**Sike1, Suppressor of IKBKE 1 in Rattus norvegicus**

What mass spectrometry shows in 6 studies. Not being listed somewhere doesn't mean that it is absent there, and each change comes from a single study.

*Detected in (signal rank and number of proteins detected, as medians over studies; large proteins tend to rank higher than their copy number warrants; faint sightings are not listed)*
lateral septum [no. 2500 of 3800 (1 study)]
primitive heart tube [no. 4100 of 7100 (1 study)]
right atrium [no. 3800 of 5700 (1 study)]
left atrium [no. 3800 of 5600 (1 study)]
heart [no. 4600 of 6700 (1 study)]
heart primordium [no. 4800 of 7200 (1 study)]
bone marrow mesenchymal stromal cells [no. 5000 of 7300 (1 study)]

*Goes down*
Tbx18 transduction vs GFP transduction — neonatal rat ventricular myocytes in culture — 1.5-fold (n=5)